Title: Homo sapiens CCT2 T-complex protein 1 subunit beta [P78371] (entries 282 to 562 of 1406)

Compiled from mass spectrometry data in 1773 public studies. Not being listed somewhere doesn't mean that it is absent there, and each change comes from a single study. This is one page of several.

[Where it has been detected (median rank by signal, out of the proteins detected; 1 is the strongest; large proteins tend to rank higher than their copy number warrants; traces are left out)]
• differentiated neural progenitor cells; rank 150 of 5900 (1 study)
• memory T cells; rank 140 of 5500 (1 study)
• myoblasts; rank 99 of 2700 (2 studies, 84 to 110)
• trophectoderm stem cells; rank 100 of 3000 (1 study)
• iPSC-derived retinal pigment epithelium; rank 170 of 7600 (1 study)
• pericytes (Homo sapiens with Human immunodeficiency virus 1 with Severe acute respiratory syndrome coronavirus 2); rank 160 of 6500 (1 study)
• HFF-1 cells (Homo sapiens with Human betaherpesvirus 5); rank 140 of 5100 (1 study)
• MFM223 and MDA-MB-231 cells; rank 160 of 6900 (1 study)
• low-grade serous ovarian carcinoma cell lines; rank 140 of 5500 (1 study)
• HK-2 cells; rank 130 of 4600 (2 studies)
• dermal lymphatic endothelial cells; rank 130 of 4600 (1 study)
• OKF6/TERT1 cells; rank 120 of 4100 (1 study)
• Huh7 xenograft tumor (Homo sapiens with Mus musculus); rank 130 of 4400 (1 study)
• iPSC-derived neuronal cells; rank 170 of 7600 (1 study)
• MV4-11 cells; rank 160 of 6300 (6 studies, 69 to 180)
• PANC-1 cells; rank 120 of 3800 (10 studies, middle half 96 to 180)
• bone marrow leukemic blasts; rank 91 of 2200 (1 study)
• 92-1 cells; rank 110 of 2900 (1 study)
• naive T cells; rank 140 of 5400 (1 study)
• liver sinusoidal endothelial cells; rank 160 of 6800 (1 study)
• MCF7 cells; rank 130 of 4100 (38 studies, middle half 89 to 210)
• trophoblast stem cells; rank 140 of 5200 (2 studies, 67 to 220)
• prostate cancer organoids; rank 170 of 7100 (1 study)
• D283 Med cells; rank 190 of 9600 (1 study)
• pericytes; rank 160 of 6500 (1 study)
• MO3.13 cells; rank 86 of 1800 (4 studies, 32 to 260)
• cortical neurons; rank 93 of 2200 (1 study)
• THP-1 cells; rank 130 of 4400 (19 studies, middle half 86 to 170)
• RMG-1 cells; rank 100 of 2500 (1 study)
• PNT1A cells; rank 150 of 5300 (1 study)
• acute myeloid leukemia cells; rank 130 of 4300 (1 study)
• HPAF-II cells; rank 100 of 2700 (3 studies, 89 to 130)
• HPAC cells; rank 99 of 2400 (3 studies, 89 to 140)
• A549 cells; rank 160 of 6200 (33 studies, middle half 100 to 220)
• SiHa cells (Homo sapiens with Human papillomavirus type 16); rank 130 of 3900 (1 study)
• RH36 cells; rank 130 of 4300 (1 study)
• SUP-T1 cells; rank 110 of 2700 (2 studies, 76 to 140)
• iPSC-derived neural cells; rank 190 of 8300 (1 study)
• SNU-475 cells; rank 66 of 1000 (1 study)
• cultured breast cell line; rank 170 of 6900 (1 study)
• Mono-Mac-6 cells; rank 160 of 6000 (1 study)
• HMy2.C1R cells; rank 180 of 7700 (1 study)
• HSMM-C3 cells; rank 130 of 4100 (1 study)
• HBEC3-KT cells; rank 140 of 4600 (1 study)
• cerebellar white matter; rank 62 of 890 (1 study)
• HT-1080 cells; rank 150 of 5000 (5 studies, 52 to 150)
• pericytes (Homo sapiens with Severe acute respiratory syndrome coronavirus 2); rank 170 of 6500 (1 study)
• stem cell-derived cardiomyocyte aggregates; rank 130 of 4000 (1 study)
• BT40 cells; rank 140 of 4600 (1 study)
• 2102Ep cells; rank 120 of 3200 (1 study)
• HT-29 cells; rank 180 of 7100 (6 studies, 85 to 870)
• 22Rv1 cells; rank 150 of 5100 (9 studies, middle half 110 to 230)
• C-33 A cells; rank 78 of 1400 (1 study)
• HepG2 cells; rank 160 of 5800 (21 studies, middle half 130 to 270)
• subplate; rank 61 of 830 (1 study)
• DKFZ-BT66 cells; rank 160 of 5700 (1 study)
• A375R cells; rank 160 of 5600 (1 study)
• HEL cells; rank 160 of 5500 (1 study)
• SK-OV-3 cells; rank 120 of 3400 (6 studies, 99 to 330)
• A431 cells; rank 170 of 6200 (4 studies, 74 to 210)
• medulloblastoma; rank 190 of 7700 (2 studies, 140 to 240)
• CD34+ bone marrow cells; rank 140 of 4100 (1 study)
• RPTEC/TERT1 cells; rank 120 of 3300 (2 studies, 120 to 130)
• bronchial epithelial cells; rank 130 of 3700 (3 studies, 89 to 190)
• SK-MEL-239 cells; rank 150 of 4700 (1 study)
• HLE-B3 cells; rank 150 of 4600 (1 study)
• neural stem cell spheroids; rank 110 of 2600 (1 study)
• A-498 cells; rank 160 of 5300 (2 studies, 130 to 190)
• iPSC-derived cardioids; rank 150 of 4600 (1 study)
• neural stem cells; rank 200 of 8400 (2 studies, 130 to 270)
• pancreatic ductal adenocarcinoma cells; rank 84 of 1400 (1 study)
• ACH-3P cells; rank 110 of 2600 (1 study)
• OE33 cells; rank 150 of 4600 (2 studies, 140 to 160)
• midbrain organoids; rank 150 of 4400 (2 studies, 81 to 210)
• pancreatic neuroendocrine neoplasm; rank 190 of 7000 (1 study)
• EA.hy926 cells; rank 200 of 7900 (2 studies, 170 to 230)
• BT-20 cells; rank 170 of 6000 (2 studies, 88 to 260)
• testis; rank 140 of 3900 (2 studies, 77 to 200)
• nasal epithelium ALI culture (Homo sapiens with Severe acute respiratory syndrome coronavirus 2); rank 150 of 4300 (1 study)
• brain microvascular endothelial cells; rank 160 of 4900 (5 studies, 150 to 300)
• nasal epithelium ALI culture; rank 150 of 4300 (1 study)
• HBLAK cells; rank 110 of 2400 (1 study)
• meibomian gland carcinoma cells; rank 140 of 3800 (1 study)
• cortical plate; rank 120 of 2600 (1 study)
• OPM-2 cells; rank 210 of 8100 (1 study)
• mesenchymal stem cells; rank 160 of 4800 (4 studies, 90 to 450)
• SEM cells; rank 210 of 8100 (1 study)
• 786-O cells; rank 93 of 1600 (3 studies, 49 to 110)
• HFFF2 cells; rank 190 of 6700 (1 study)
• cerebral organoids; rank 170 of 5400 (9 studies, middle half 160 to 220)
• mesangial cells; rank 190 of 6800 (1 study)
• T cells; rank 140 of 3700 (7 studies, 38 to 350)
• retinal pigment epithelium; rank 200 of 7100 (1 study)
• BT12 cells; rank 110 of 2400 (1 study)
• LPS141 cells; rank 190 of 6600 (1 study)
• A2780 cells; rank 180 of 6100 (4 studies, 61 to 430)
• epithelial cells; rank 120 of 2900 (1 study)
• OVCAR-8 cells; rank 180 of 6000 (3 studies, 170 to 220)
• UMRC-2 cells; rank 120 of 2400 (1 study)
• pancreatic cancer cells; rank 190 of 6300 (3 studies, 140 to 310)
• induced regulatory T cells; rank 140 of 3500 (1 study)
• CHME3 cells; rank 150 of 3800 (1 study)
• colorectal cancer organoids; rank 160 of 4600 (4 studies, 110 to 200)
• astrocytes (Homo sapiens with Severe acute respiratory syndrome coronavirus 2); rank 180 of 5600 (1 study)
• dorsal subventricular zone; rank 67 of 770 (1 study)
• AC16 cells; rank 190 of 6500 (2 studies, 180 to 210)
• MNT-1 cells; rank 180 of 5800 (2 studies, 80 to 290)
• hippocampal graft (Homo sapiens with Mus musculus); rank 210 of 7600 (1 study)
• prostate tumor xenograft; rank 94 of 1500 (1 study)
• Ishikawa cells; rank 180 of 5400 (2 studies, 85 to 270)
• VL-17A cells; rank 190 of 6100 (1 study)
• dental pulp stem cells; rank 160 of 4400 (1 study)
• SF188 cells; rank 130 of 2800 (1 study)
• colon cancer cells; rank 190 of 6100 (1 study)
• jejunal enteroids; rank 200 of 6700 (1 study)
• PSN1 cells; rank 240 of 8900 (1 study)
• BT-474 cells; rank 190 of 5800 (4 studies, 83 to 340)
• ES-2 cells; rank 170 of 4800 (1 study)
• LP-1 cells; rank 230 of 8100 (1 study)
• AGS cells; rank 180 of 5300 (3 studies, 170 to 220)
• BT-549 cells; rank 190 of 5900 (4 studies, 55 to 310)
• SUIT-2.028 cells; rank 100 of 1700 (1 study)
• keratinocytes; rank 160 of 4100 (6 studies, 74 to 350)
• MUTZ-3 cells; rank 160 of 4200 (1 study)
• 1411H cells; rank 120 of 2100 (1 study)
• MCF10A cells; rank 150 of 3400 (11 studies, middle half 100 to 250)
• iPSC-derived astrocytes (Homo sapiens with JC polyomavirus); rank 220 of 7600 (1 study)
• Calu-3 cells; rank 220 of 7400 (2 studies, 200 to 240)
• T-ALL cells; rank 180 of 4800 (2 studies, 160 to 190)
• epidermal keratinocytes; rank 140 of 2900 (3 studies, 91 to 320)
• Burkitt lymphoma tumor; rank 180 of 4900 (1 study)
• NCI-H23 cells; rank 190 of 5400 (2 studies, 170 to 210)
• H1299 cells; rank 220 of 7300 (3 studies, 140 to 250)
• lateral ganglionic eminence; rank 72 of 770 (1 study)
• MEL202 R625G-DEG cells; rank 230 of 7900 (1 study)
• medial ganglionic eminence; rank 72 of 760 (1 study)
• fibroblasts (Homo sapiens with Murine respirovirus); rank 220 of 7300 (1 study)
• umbilical vein endothelial cells; rank 170 of 4100 (6 studies, 77 to 210)
• cholangiocytes; rank 230 of 7500 (1 study)
• tumor; rank 210 of 6200 (1 study)
• MRC-5 cells; rank 160 of 3500 (3 studies, 140 to 180)
• myospheres; rank 130 of 2500 (1 study)
• peripheral blood leukemia cells; rank 200 of 5600 (3 studies, 180 to 240)
• T47D cells; rank 180 of 4300 (8 studies, middle half 110 to 210)
• iPSC-derived cortical neurons; rank 200 of 5500 (2 studies, 130 to 270)
• UPMD2 cells; rank 150 of 3200 (1 study)
• CD3+ T cells; rank 150 of 3100 (1 study)
• conventional CD4+ T cells; rank 150 of 3000 (1 study)
• CHLA-266 cells; rank 140 of 2700 (1 study)
• peripheral blood leukocytes; rank 170 of 4100 (1 study)
• dermal microvascular endothelial cells; rank 220 of 6700 (2 studies, 130 to 320)
• intrahepatic cholangiocarcinoma cell lines; rank 140 of 2700 (1 study)
• NCI-H2030 cells; rank 200 of 5600 (2 studies, 96 to 310)
• striatum; rank 79 of 840 (1 study)
• medulloblastoma tumor; rank 250 of 8300 (1 study)
• HCC1937 cells; rank 170 of 4100 (1 study)
• regulatory T cells; rank 150 of 3100 (1 study)
• iPSC-derived podocytes; rank 160 of 3400 (1 study)
• Huh7 cells (Homo sapiens with Poliovirus); rank 120 of 1800 (1 study)
• Hs 766T cells; rank 130 of 2400 (2 studies, 100 to 170)
• fibroblasts; rank 210 of 5700 (6 studies, 180 to 510)
• SK-HEP-1 cells; rank 170 of 3600 (1 study)
• hESC-derived organoids; rank 230 of 7200 (1 study)
• podocytes; rank 140 of 2700 (2 studies, 110 to 180)
• HUVEC; rank 220 of 6000 (7 studies, 64 to 450)
• thymus; rank 150 of 3100 (1 study)
• RD cells (Homo sapiens with Enterovirus A71); rank 140 of 2600 (1 study)
• kidney tubulointerstitium; rank 230 of 6800 (1 study)
• CD4+ T cells; rank 200 of 5200 (4 studies, 120 to 880)
• HGEK-16 gingival keratinocytes (Homo sapiens with Aggregatibacter actinomycetemcomitans); rank 160 of 3300 (1 study)
• glioblastoma stem cells; rank 150 of 2900 (2 studies, 76 to 230)
• Panc 10.05 cells; rank 210 of 5500 (1 study)
• SCC61 cells; rank 160 of 3300 (1 study)
• MAST109 cells; rank 260 of 8700 (1 study)
• AsPC-1 cells; rank 180 of 4000 (3 studies, 78 to 230)
• H460 cells; rank 200 of 4800 (2 studies, 110 to 280)
• glioma stem cells; rank 240 of 7000 (3 studies, 150 to 260)
• iPSC-derived cardiomyocytes; rank 200 of 4600 (8 studies, middle half 150 to 240)
• RPMI-8226 cells; rank 200 of 4900 (3 studies, 88 to 240)
• SK-BR-3 cells; rank 220 of 5600 (3 studies, 120 to 320)
• THP-1 macrophages; rank 180 of 4000 (10 studies, middle half 110 to 300)
• HCC38 cells; rank 91 of 960 (1 study)
• OE19 cells; rank 170 of 3200 (1 study)
• CD4+CCR6+ T cells; rank 210 of 5000 (1 study)
• telencephalic organoids; rank 230 of 5900 (1 study)
• PL45 cells; rank 150 of 2500 (1 study)
• LNCaP cells; rank 210 of 5000 (8 studies, middle half 180 to 230)
• astrocytes; rank 190 of 4000 (3 studies, 150 to 200)
• sperm; rank 160 of 2600 (9 studies, middle half 120 to 170)
• astrocytes (Homo sapiens with Human immunodeficiency virus 1 with Severe acute respiratory syndrome coronavirus 2); rank 230 of 5600 (1 study)
• coronary artery endothelial cells; rank 190 of 3900 (4 studies, 83 to 210)
• EGI-1 cells; rank 230 of 5800 (1 study)
• B-ALL cells; rank 130 of 1800 (1 study)
• NCI-H660 cells; rank 300 of 9500 (1 study)
• Mast97 cells; rank 290 of 8700 (1 study)
• SK-N-BE(2)-C cells; rank 210 of 4700 (1 study)
• SiHa cells; rank 120 of 1400 (1 study)
• bone marrow stromal stem cells; rank 190 of 3700 (1 study)
• valve interstitial cells; rank 270 of 7600 (1 study)
• iris; rank 160 of 2800 (1 study)
• HEK293T cells (Homo sapiens with Human immunodeficiency virus 1); rank 88 of 800 (1 study)
• BPH1 cells; rank 120 of 1600 (1 study)
• DU145 cells; rank 250 of 6200 (2 studies, 210 to 280)
• skin-derived mast cells; rank 200 of 4100 (1 study)
• WI-38 cells; rank 160 of 2500 (1 study)
• HGEK-16 gingival keratinocytes (Homo sapiens with Aggregatibacter aphrophilus with Aggregatibacter actinomycetemcomitans); rank 180 of 3300 (1 study)
• CA1 region of hippocampus; rank 230 of 5300 (1 study)
• JHOC-5 cells; rank 260 of 6900 (2 studies)
• spinal cord; rank 91 of 820 (1 study)
• iPSC-derived midbrain dopaminergic neurons; rank 260 of 6800 (2 studies, 220 to 300)
• small intestine epithelium; rank 95 of 890 (1 study)
• iPSC-derived dopaminergic neurons; rank 300 of 8800 (1 study)
• NCM460 cells; rank 120 of 1300 (1 study)
• olfactory neuroepithelial cells; rank 180 of 2900 (1 study)
• UPMM3 cells; rank 180 of 3200 (1 study)
• A549-ACE2 cells (Homo sapiens with Severe acute respiratory syndrome-related coronavirus); rank 250 of 5700 (1 study)
• pancreatic β-like cell spheroids; rank 160 of 2400 (1 study)
• Capan-2 cells; rank 160 of 2400 (3 studies, 160 to 220)
• 143B cells; rank 220 of 4500 (1 study)
• cerebral thrombus; rank 76 of 530 (1 study)
• WM989-A6-G3 cells; rank 56 of 280 (1 study)
• IGROV1 cells; rank 240 of 5200 (1 study)
• aortic endothelial cells; rank 260 of 6100 (2 studies, 160 to 360)
• hepatic stellate cells; rank 270 of 6400 (1 study)
• SW1990 cells; rank 280 of 7000 (1 study)
• NCH82 cells; rank 170 of 2600 (1 study)
• stem cell-derived islets; rank 230 of 4700 (1 study)
• HaCaT cells; rank 160 of 2300 (10 studies, middle half 130 to 180)
• 451Lu cells; rank 210 of 4000 (1 study)
• ovarian tumor; rank 290 of 7300 (3 studies, 170 to 570)
• NUGC-4 cells; rank 160 of 2300 (1 study)
• vertebra; rank 260 of 5700 (1 study)
• Huh7 cells (Homo sapiens with Zika virus); rank 140 of 1800 (1 study)
• SGBS preadipocytes; rank 170 of 2600 (1 study)
• AMO-1 cells; rank 210 of 3900 (2 studies, 72 to 360)
• prostate cancer cells; rank 230 of 4500 (4 studies, 110 to 830)
• gingival fibroblasts (Homo sapiens with Human alphaherpesvirus 1); rank 250 of 5200 (1 study)
• MEG-01 cells; rank 290 of 7300 (2 studies, 260 to 320)
• HGEK-16 gingival keratinocytes (Homo sapiens with Aggregatibacter aphrophilus); rank 200 of 3300 (1 study)
• cancer-associated fibroblasts; rank 280 of 6700 (2 studies, 150 to 420)
• lens; rank 100 of 880 (2 studies, 91 to 120)
• Hs68 cells; rank 120 of 1200 (1 study)
• granulosa cells; rank 220 of 4000 (4 studies, 110 to 360)
• IMR-32 cells; rank 200 of 3200 (1 study)
• patient-derived tumoroids; rank 280 of 6600 (1 study)
• neurons; rank 270 of 5800 (1 study)
• CFPAC-1 cells; rank 160 of 2200 (2 studies, 140 to 190)
• H1944 cells; rank 180 of 2700 (1 study)
• HMEC-1 cells; rank 200 of 3300 (1 study)
• MM.1S cells; rank 270 of 5600 (8 studies, middle half 170 to 310)
• colon organoids; rank 210 of 3300 (3 studies, 130 to 210)
• hCMEC/D3 cells; rank 260 of 5500 (2 studies, 240 to 290)
• brain endothelial cells; rank 330 of 8500 (1 study)
• mature monocyte-derived dendritic cells (Homo sapiens with human herpesvirus 1); rank 220 of 3800 (1 study)
• MDA-MB-415 cells; rank 230 of 4000 (1 study)
• mitral valve; rank 200 of 3000 (1 study)
• alveolar type 2 epithelial cells; rank 180 of 2600 (1 study)
• perirhinal cortex; rank 250 of 4900 (1 study)
• umbilical cord blood; rank 170 of 2200 (1 study)
• RCC4 cells; rank 290 of 6300 (1 study)
• frontal lobe; rank 200 of 3000 (1 study)
• CD4+ CAR-T cells; rank 260 of 5100 (1 study)
• LN-229 cells; rank 160 of 2000 (2 studies, 60 to 260)
• BE(2)-C cells; rank 270 of 5400 (2 studies, 59 to 480)
• ARPE-19 cells; rank 300 of 6600 (2 studies, 230 to 360)
• pelvis; rank 270 of 5400 (1 study)
• NCI-H929 cells; rank 340 of 8500 (1 study)
• KM12 cells; rank 270 of 5500 (2 studies, 140 to 400)
• skeletal muscle myotubes; rank 220 of 3400 (2 studies, 82 to 350)
• LX-2 cells; rank 320 of 7300 (2 studies, 230 to 400)
• skin organoid epidermis; rank 310 of 7100 (1 study)
• double-positive cells; rank 280 of 5800 (1 study)
• cerebellar cortex; rank 130 of 1100 (2 studies, 52 to 200)
• HGEK-16 gingival keratinocytes; rank 210 of 3100 (1 study)
• UPMM2 cells; rank 210 of 3000 (1 study)
• liver metastasis; rank 320 of 7000 (1 study)
• U-87 MG cells; rank 270 of 5200 (4 studies, 110 to 520)
• neuroepithelial stem cells; rank 220 of 3200 (1 study)
• entorhinal cortex; rank 260 of 4800 (1 study)
• monocytes (Homo sapiens with Zika virus); rank 200 of 2800 (1 study)
• skeletal muscle organoids; rank 120 of 920 (1 study)